**Mus musculus Phf11b (PHD finger protein 11B)**

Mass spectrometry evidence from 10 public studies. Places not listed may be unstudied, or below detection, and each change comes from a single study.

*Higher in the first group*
• LPS (24 h) vs untreated, wild type, in bone marrow-derived macrophages from mice: quantified only in WT LPS 24h (n=3)
• LPS (48 h) vs untreated, wild type, in bone marrow-derived macrophages from mice: quantified only in WT LPS 48h (n=3)
• LPS (10 ng/ml, 24 h) vs untreated, in bone marrow-derived macrophages differentiated in vitro with M-CSF from C57BL/6J mice: 8.7x (n=4)
• CDAHFD vs regular chow, in liver of mice: quantified only in CDAHFD (n=6)
• LPS vs untreated, in ROSA control knockout cells, in RAW264.7-Dox-Cas9 mouse macrophage cells with Cas9 induced by doxycycline: 3.6x (n=3)
• 4 weeks vs 1 week of age, in spleen of C57BL/6J mice: quantified only in 4 weeks (n=10)

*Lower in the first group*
• TLR9 ligand added vs none, in wild-type B cells stimulated with anti-IgM and anti-CD40, in splenic CD23+ B cells from mice, purified and stimulated in vitro: 1.8x (n=4)
• TLR9 ligand added vs none, in Rock1 knockout B cells stimulated with anti-IgM and anti-CD40, in splenic CD23+ B cells from mice, purified and stimulated in vitro: 1.9x (n=4)
• LPS plus dexamethasone vs LPS alone (24 h), in bone marrow-derived macrophages differentiated in vitro with M-CSF from C57BL/6J mice: 2.8x (n=4)
• CD3/CD28 activation for 24 h vs non-stimulated, empty vector, in primary CD4+ T cells from mice transduced with an empty vector: 2.5x (n=4)
• CD3/CD28 stimulation for 48 h vs not stimulated, Foxk1 knockout, in CD8+ T cells from wild-type mice: 2.2x (n=4)
• CCDC134 knockout vs control sgRen, in Hoxb8-immortalized myeloid progenitors from C57BL/6 mice differentiated into macrophages in culture: 2.3x (n=4)
• Kdm5b knockout pool vs wild type, both with LPS for 24 h, in immortalized adult-derived mouse microglial (IMG) cells: 3.2x (n=3)
• Psmb7 knockout vs ROSA control knockout, both stimulated with LPS, in RAW264.7-Dox-Cas9 mouse macrophage cells with Cas9 induced by doxycycline: 2x (n=3)